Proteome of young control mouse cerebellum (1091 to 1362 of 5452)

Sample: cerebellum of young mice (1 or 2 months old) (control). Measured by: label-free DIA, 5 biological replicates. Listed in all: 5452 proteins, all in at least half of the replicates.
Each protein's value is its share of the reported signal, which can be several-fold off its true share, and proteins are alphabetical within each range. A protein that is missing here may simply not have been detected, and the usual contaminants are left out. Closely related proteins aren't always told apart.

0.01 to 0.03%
- Aacs Acetoacetyl-CoA synthetase [Q9D2R0]
- Actn4 Alpha-actinin-4 [P57780]
- Afg3l2 Mitochondrial inner membrane m-AAA protease component AFG3L2 [Q8JZQ2]
- Ak2 Adenylate kinase 2, mitochondrial [Q9WTP6]
- Akr7a2 Aflatoxin B1 aldehyde reductase member 2 [Q8CG76]
- Ampd2 AMP deaminase 2 [Q9DBT5]
- Ap1s2 AP-1 complex subunit sigma-2 [Q9DB50]
- Appl2 DCC-interacting protein 13-beta [Q8K3G9]
- Arf4 ADP-ribosylation factor 4 [P61750]
- Arhgap1 Rho GTPase-activating protein 1 [Q5FWK3]
- Atad1 Outer mitochondrial transmembrane helix translocase [Q9D5T0]
- Atl1 Atlastin-1 [Q8BH66]
- Atp1b3 Sodium/potassium-transporting ATPase subunit beta-3 [P97370]
- Atp8a1 Phospholipid-transporting ATPase IA [P70704]
- Atp9a Probable phospholipid-transporting ATPase IIA [O70228]
- Bclaf1 Bcl-2-associated transcription factor 1 [Q8K019]
- Bles03 UPF0696 protein C11orf68 homolog [Q8VD62]
- Blvra Biliverdin reductase A [Q9CY64]
- Btbd17 BTB/POZ domain-containing protein 17 [Q9DB72]
- Ca7 Carbonic anhydrase 7 [Q9ERQ8]
- Cat Catalase [P24270]
- Cdc42bpa Serine/threonine-protein kinase MRCK alpha [Q3UU96]
- Celf4 CUGBP Elav-like family member 4 [Q7TSY6]
- Cep170 Centrosomal protein of 170 kDa [Q6A065]
- Clic1 Chloride intracellular channel protein 1 [Q9Z1Q5]
- Cpne1 Copine-1 [Q8C166]
- Creb1 Cyclic AMP-responsive element-binding protein 1 [Q01147]
- Cryz Quinone oxidoreductase [P47199]
- Csnk2a1 Casein kinase II subunit alpha [Q60737]
- Ctbp2 C-terminal-binding protein 2 [P56546]
- Cul5 Cullin-5 [Q9D5V5]
- Cyb5b Cytochrome b5 type B [Q9CQX2]
- Dgkz Diacylglycerol kinase zeta [Q80UP3]
- Dhrs4 Dehydrogenase/reductase SDR family member 4 [Q99LB2]
- Dnm2 Dynamin-2 [P39054]
- Dpp3 Dipeptidyl peptidase 3 [Q99KK7]
- Dst Dystonin [Q91ZU6]
- Eif3e Eukaryotic translation initiation factor 3 subunit E [P60229]
- Eif4e Eukaryotic translation initiation factor 4E [P63073]
- Eif5 Eukaryotic translation initiation factor 5 [P59325]
- Elob Elongin-B [P62869]
- Emc2 ER membrane protein complex subunit 2 [Q9CRD2]
- Emc8 ER membrane protein complex subunit 8 [O70378]
- Eml1 Echinoderm microtubule-associated protein-like 1 [Q05BC3]
- Epb41l1 Band 4.1-like protein 1 [Q9Z2H5]
- Etf1 Eukaryotic peptide chain release factor subunit 1 [Q8BWY3]
- Fyn Tyrosine-protein kinase Fyn [P39688]
- G6pdx Glucose-6-phosphate 1-dehydrogenase X [Q00612]
- Gabbr1 Gamma-aminobutyric acid type B receptor subunit 1 [Q9WV18]
- Gabrg2 Gamma-aminobutyric acid receptor subunit gamma-2 [P22723]
- Ggps1 Geranylgeranyl pyrophosphate synthase [Q9WTN0]
- Ggt7 Glutathione hydrolase 7 [Q99JP7]
- Gmppb Mannose-1-phosphate guanylyltransferase catalytic subunit beta [Q8BTZ7]
- Gprc5b G-protein coupled receptor family C group 5 member B [Q923Z0]
- Gprin3 G protein-regulated inducer of neurite outgrowth 3 [Q8BWS5]
- Gpx4 Phospholipid hydroperoxide glutathione peroxidase GPX4 [O70325]
- Gria1 Glutamate receptor 1 [P23818]
- Grk2 Beta-adrenergic receptor kinase 1 [Q99MK8]
- Grpel1 GrpE protein homolog 1, mitochondrial [Q99LP6]
- Gstz1 Maleylacetoacetate isomerase [Q9WVL0]
- Gyg1 Glycogenin-1 [Q9R062]
- Hagh Hydroxyacylglutathione hydrolase, mitochondrial [Q99KB8]
- Hdlbp Vigilin [Q8VDJ3]
- Hgs Hepatocyte growth factor-regulated tyrosine kinase substrate [Q99LI8]
- Hmgb2 High mobility group protein B2 [P30681]
- Hnrnpf Heterogeneous nuclear ribonucleoprotein F [Q9Z2X1]
- Hnrnpll Heterogeneous nuclear ribonucleoprotein L-like [Q921F4]
- Hpca Neuron-specific calcium-binding protein hippocalcin [P84075]
- Hpcal1 Hippocalcin-like protein 1 [P62748]
- Hsd17b4 Peroxisomal multifunctional enzyme type 2 [P51660]
- Hsd17b8 (3R)-3-hydroxyacyl-CoA dehydrogenase [P50171]
- Hsdl1 Inactive hydroxysteroid dehydrogenase-like protein 1 [Q8BTX9]
- Impdh2 Inosine-5'-monophosphate dehydrogenase 2 [P24547]
- Ipo7 Importin-7 [Q9EPL8]
- Itsn1 Intersectin-1 [Q9Z0R4]
- Kbtbd11 Kelch repeat and BTB domain-containing protein 11 [Q8BNW9]
- Kif2a Kinesin-like protein KIF2A [P28740]
- Kpna3 Importin subunit alpha-4 [O35344]
- Krt18 Keratin, type I cytoskeletal 18 [P05784]
- Lamc1 Laminin subunit gamma-1 [P02468]
- Lap3 Cytosol aminopeptidase [Q9CPY7]
- Letm1 Mitochondrial proton/calcium exchanger protein [Q9Z2I0]
- Lgals1 Galectin-1 [P16045]
- Lrp1 Prolow-density lipoprotein receptor-related protein 1 [Q91ZX7]
- Lsm2 U6 snRNA-associated Sm-like protein LSm2 [O35900]
- Lsm6 U6 snRNA-associated Sm-like protein LSm6 [P62313]
- Luc7l2 Putative RNA-binding protein Luc7-like 2 [Q7TNC4]
- Macroh2a2 Core histone macro-H2A.2 [Q8CCK0]
- Mars1 Methionine--tRNA ligase, cytoplasmic [Q68FL6]
- Mat2a S-adenosylmethionine synthase isoform type-2 [Q3THS6]
- Me3 NADP-dependent malic enzyme, mitochondrial [Q8BMF3]
- Micos13 MICOS complex subunit MIC13 [Q8R404]
- Mpc2 Mitochondrial pyruvate carrier 2 [Q9D023]
- Mpp1 55 kDa erythrocyte membrane protein [P70290]
- Mpst 3-mercaptopyruvate sulfurtransferase [Q99J99]
- Myg1 MYG1 exonuclease [Q9JK81]
- Myl6 Myosin light polypeptide 6 [Q60605]
- Mylk Myosin light chain kinase, smooth muscle [Q6PDN3]
- Myo1d Unconventional myosin-Id [Q5SYD0]
- Nab2 NGFI-A-binding protein 2 [Q61127]
- Nap1l4 Nucleosome assembly protein 1-like 4 [Q78ZA7]
- Naxe NAD(P)H-hydrate epimerase [Q8K4Z3]
- Ndrg4 Protein NDRG4 [Q8BTG7]
- Necap1 Adaptin ear-binding coat-associated protein 1 [Q9CR95]
- Nomo1 BOS complex subunit NOMO1 [Q6GQT9]
- Nptx1 Neuronal pentraxin-1 [Q62443]
- Nudt21 Cleavage and polyadenylation specificity factor subunit 5 [Q9CQF3]
- Nup210 Nuclear pore membrane glycoprotein 210 [Q9QY81]
- Ogt UDP-N-acetylglucosamine--peptide N-acetylglucosaminyltransferase 110 kDa subunit [Q8CGY8]
- Opalin Opalin [Q7M750]
- Pcyt2 Ethanolamine-phosphate cytidylyltransferase [Q922E4]
- Pdia4 Protein disulfide-isomerase A4 [P08003]
- Penk Proenkephalin-A [P22005]
- Pip5k1c Phosphatidylinositol 4-phosphate 5-kinase type-1 gamma [O70161]
- Plcb3 1-phosphatidylinositol 4,5-bisphosphate phosphodiesterase beta-3 [P51432]
- Pmpcb Mitochondrial-processing peptidase subunit beta [Q9CXT8]
- Polr2g DNA-directed RNA polymerase II subunit RPB7 [P62488]
- Ppp1r9b Neurabin-2 [Q6R891]
- Ppp2r2a Serine/threonine-protein phosphatase 2A 55 kDa regulatory subunit B alpha isoform [Q6P1F6]
- Preb Guanine nucleotide-exchange factor SEC12 [Q9WUQ2]
- Prkar2a cAMP-dependent protein kinase type II-alpha regulatory subunit [P12367]
- Prkce Protein kinase C epsilon type [P16054]
- Prmt5 Protein arginine N-methyltransferase 5 [Q8CIG8]
- Psd2 PH and SEC7 domain-containing protein 2 [Q6P1I6]
- Psma4 Proteasome subunit alpha type-4 [Q9R1P0]
- Psmd4 26S proteasome non-ATPase regulatory subunit 4 [O35226]
- Pspc1 Paraspeckle component 1 [Q8R326]
- Ptms Parathymosin [Q9D0J8]
- Rab31 Ras-related protein Rab-31 [Q921E2]
- Rap2a Ras-related protein Rap-2a [Q80ZJ1]
- Rbm14 RNA-binding protein 14 [Q8C2Q3]
- Rpe Ribulose-phosphate 3-epimerase [Q8VEE0]
- Rpl18a Large ribosomal subunit protein eL20 [P62717]
- Rpl23a Large ribosomal subunit protein uL23 [P62751]
- Rps28 Small ribosomal subunit protein eS28 [P62858]
- Rps3 Small ribosomal subunit protein uS3 [P62908]
- Ruvbl1 RuvB-like 1 [P60122]
- Sae1 SUMO-activating enzyme subunit 1 [Q9R1T2]
- Sar1b Small COPII coat GTPase SAR1B [Q9CQC9]
- Scamp1 Secretory carrier-associated membrane protein 1 [Q8K021]
- Scg2 Secretogranin-2 [Q03517]
- Selenbp1 Methanethiol oxidase [P17563]
- Serpina3k Serine protease inhibitor A3K [P07759]
- Shmt2 Serine hydroxymethyltransferase, mitochondrial [Q9CZN7]
- Slc27a4 Long-chain fatty acid transport protein 4 [Q91VE0]
- Snrpa1 U2 small nuclear ribonucleoprotein A' [P57784]
- Snta1 Alpha-1-syntrophin [Q61234]
- Snx2 Sorting nexin-2 [Q9CWK8]
- Sorbs1 Sorbin and SH3 domain-containing protein 1 [Q62417]
- Sparcl1 SPARC-like protein 1 [P70663]
- Srgap2 SLIT-ROBO Rho GTPase-activating protein 2 [Q91Z67]
- Ssb Lupus La protein homolog [P32067]
- Stub1 E3 ubiquitin-protein ligase CHIP [Q9WUD1]
- Stx12 Syntaxin-12 [Q9ER00]
- Sugt1 Protein SGT1 homolog [Q9CX34]
- Tardbp TAR DNA-binding protein 43 [Q921F2]
- Tars1 Threonine--tRNA ligase 1, cytoplasmic [Q9D0R2]
- Tcea1 Transcription elongation factor A protein 1 [P10711]
- Tmco1 Calcium load-activated calcium channel [Q921L3]
- Tmed9 Transmembrane emp24 domain-containing protein 9 [Q99KF1]
- Tmem33 Transmembrane protein 33 [Q9CR67]
- Tmx2 Thioredoxin-related transmembrane protein 2 [Q9D710]
- Tnc Tenascin [Q80YX1]
- Tollip Toll-interacting protein [Q9QZ06]
- Tom1 Target of Myb1 membrane trafficking protein [O88746]
- Tom1l2 TOM1-like protein 2 [Q5SRX1]
- Tomm40 Mitochondrial import receptor subunit TOM40 homolog [Q9QYA2]
- Tpt1 Translationally-controlled tumor protein [P63028]
- Trappc1 Trafficking protein particle complex subunit 1 [Q5NCF2]
- Trappc3 Trafficking protein particle complex subunit 3 [O55013]
- Tsfm Elongation factor Ts, mitochondrial [Q9CZR8]
- Txnrd1 Thioredoxin reductase 1, cytoplasmic [Q9JMH6]
- Uba3 NEDD8-activating enzyme E1 catalytic subunit [Q8C878]
- Ube2o (E3-independent) E2 ubiquitin-conjugating enzyme UBE2O [Q6ZPJ3]
- Ublcp1 Ubiquitin-like domain-containing CTD phosphatase 1 [Q8BGR9]
- Vapb Vesicle-associated membrane protein-associated protein B [Q9QY76]
- Vcan Versican core protein [Q62059]
- Wasf1 Actin-binding protein WASF1 [Q8R5H6]
- Wbp11 WW domain-binding protein 11 [Q923D5]
- Zic2 Zinc finger protein ZIC 2 [Q62520]

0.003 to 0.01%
- Acad8 Isobutyryl-CoA dehydrogenase, mitochondrial [Q9D7B6]
- Acadsb Short/branched chain specific acyl-CoA dehydrogenase, mitochondrial [Q9DBL1]
- Actl6b Actin-like protein 6B [Q99MR0]
- Alg2 Alpha-1,3/1,6-mannosyltransferase ALG2 [Q9DBE8]
- Anp32e Acidic leucine-rich nuclear phosphoprotein 32 family member E [P97822]
- Ap1g1 AP-1 complex subunit gamma-1 [P22892]
- Ap3s2 AP-3 complex subunit sigma-2 [Q8BSZ2]
- Atp2b4 Plasma membrane calcium-transporting ATPase 4 [Q6Q477]
- Atp5mj ATP synthase F(0) complex subunit j, mitochondrial [P56379]
- Cacnb4 Voltage-dependent L-type calcium channel subunit beta-4 [Q8R0S4]
- Cadps2 Calcium-dependent secretion activator 2 [Q8BYR5]
- Camk2a Calcium/calmodulin-dependent protein kinase type II subunit alpha [P11798]
- Camkk2 Calcium/calmodulin-dependent protein kinase kinase 2 [Q8C078]
- Cbr4 3-oxoacyl-[acyl-carrier-protein] reductase [Q91VT4]
- Ccdc92 Coiled-coil domain-containing protein 92 [Q8VDN4]
- Chl1 Neural cell adhesion molecule L1-like protein [P70232]
- Cpsf7 Cleavage and polyadenylation specificity factor subunit 7 [Q8BTV2]
- Csdc2 Cold shock domain-containing protein C2 [Q91YQ3]
- Ctsb Cathepsin B [P10605]
- Ddx42 ATP-dependent RNA helicase DDX42 [Q810A7]
- Dip2b Disco-interacting protein 2 homolog B [Q3UH60]
- Dlg3 Disks large homolog 3 [P70175]
- Dnajc7 DnaJ homolog subfamily C member 7 [Q9QYI3]
- Dync1li1 Cytoplasmic dynein 1 light intermediate chain 1 [Q8R1Q8]
- Eif3a Eukaryotic translation initiation factor 3 subunit A [P23116]
- Eif3i Eukaryotic translation initiation factor 3 subunit I [Q9QZD9]
- Eprs1 Bifunctional glutamate/proline--tRNA ligase [Q8CGC7]
- Ergic1 Endoplasmic reticulum-Golgi intermediate compartment protein 1 [Q9DC16]
- FAM120A Constitutive coactivator of PPAR-gamma-like protein 1 [Q6A0A9]
- Fam98b Protein FAM98B [Q80VD1]
- Gars1 Glycine--tRNA ligase [Q9CZD3]
- Gmds GDP-mannose 4,6 dehydratase [Q8K0C9]
- Gna11 Guanine nucleotide-binding protein subunit alpha-11 [P21278]
- Grb2 Growth factor receptor-bound protein 2 [Q60631]
- Grhpr Glyoxylate reductase/hydroxypyruvate reductase [Q91Z53]
- H1-1 Histone H1.1 [P43275]
- Hnrnpa0 Heterogeneous nuclear ribonucleoprotein A0 [Q9CX86]
- Hopx Homeodomain-only protein [Q8R1H0]
- Hspb1 Heat shock protein beta-1 [P14602]
- Kif5b Kinesin-1 heavy chain [Q61768]
- Lonp1 Lon protease homolog, mitochondrial [Q8CGK3]
- Mapre1 Microtubule-associated protein RP/EB family member 1 [Q61166]
- Mecr Enoyl-[acyl-carrier-protein] reductase, mitochondrial [Q9DCS3]
- Mindy2 Ubiquitin carboxyl-terminal hydrolase MINDY-2 [Q6PDI6]
- Mtcl3 Microtubule cross-linking factor 3 [Q6NZL0]
- Mtss1 Protein MTSS 1 [Q8R1S4]
- Myo18a Unconventional myosin-XVIIIa [Q9JMH9]
- Nos1 Nitric oxide synthase 1 [Q9Z0J4]
- Ola1 Obg-like ATPase 1 [Q9CZ30]
- Oplah 5-oxoprolinase [Q8K010]
- Osbpl1a Oxysterol-binding protein-related protein 1 [Q91XL9]
- Pcca Propionyl-CoA carboxylase alpha chain, mitochondrial [Q91ZA3]
- Pdxdc1 Pyridoxal-dependent decarboxylase domain-containing protein 1 [Q99K01]
- Pgm2l1 Glucose 1,6-bisphosphate synthase [Q8CAA7]
- Plin3 Perilipin-3 [Q9DBG5]
- Plpp3 Phospholipid phosphatase 3 [Q99JY8]
- Ppfia3 Liprin-alpha-3 [P60469]
- Ppm1g Protein phosphatase 1G [Q61074]
- Ppp2r5b Serine/threonine-protein phosphatase 2A 56 kDa regulatory subunit beta isoform [Q6PD28]
- Pqbp1 Polyglutamine-binding protein 1 [Q91VJ5]
- Prdx4 Peroxiredoxin-4 [O08807]
- Prex1 Phosphatidylinositol 3,4,5-trisphosphate-dependent Rac exchanger 1 protein [Q69ZK0]
- Prmt8 Protein arginine N-methyltransferase 8 [Q6PAK3]
- Prrc2a Protein PRRC2A [Q7TSC1]
- Psmc2 26S proteasome regulatory subunit 7 [P46471]
- Psmc3 26S proteasome regulatory subunit 6A [O88685]
- Ptpa Serine/threonine-protein phosphatase 2A activator [P58389]
- Rab37 Ras-related protein Rab-37 [Q9JKM7]
- Reep2 Receptor expression-enhancing protein 2 [Q8VCD6]
- Rmdn3 Regulator of microtubule dynamics protein 3 [Q3UJU9]
- Rpl35 Large ribosomal subunit protein uL29 [Q6ZWV7]
- Sacm1l Phosphatidylinositol-3-phosphatase SAC1 [Q9EP69]
- Safb Scaffold attachment factor B1 [D3YXK2]
- Smarcc2 SWI/SNF complex subunit SMARCC2 [Q6PDG5]
- Smc3 Structural maintenance of chromosomes protein 3 [Q9CW03]
- Smu1 WD40 repeat-containing protein SMU1 [Q3UKJ7]
- Snrnp70 U1 small nuclear ribonucleoprotein 70 kDa [Q62376]
- Snx1 Sorting nexin-1 [Q9WV80]
- Son Protein SON [Q9QX47]
- Spcs2 Signal peptidase complex subunit 2 [Q9CYN2]
- Srsf5 Serine/arginine-rich splicing factor 5 [O35326]
- Ssr1 Translocon-associated protein subunit alpha [Q9CY50]
- Strap Serine-threonine kinase receptor-associated protein [Q9Z1Z2]
- Tapt1 Transmembrane anterior posterior transformation protein 1 [Q4VBD2]
- Tmed4 Transmembrane emp24 domain-containing protein 4 [Q8R1V4]
- Tppp Tubulin polymerization-promoting protein [Q7TQD2]
- Trappc9 Trafficking protein particle complex subunit 9 [Q3U0M1]
- Uchl5 Ubiquitin carboxyl-terminal hydrolase isozyme L5 [Q9WUP7]
- Upf1 Regulator of nonsense transcripts 1 [Q9EPU0]
- Uqcr10 Cytochrome b-c1 complex subunit 9 [Q8R1I1]
- Wdr37 WD repeat-containing protein 37 [Q8CBE3]
- Xpnpep1 Xaa-Pro aminopeptidase 1 [Q6P1B1]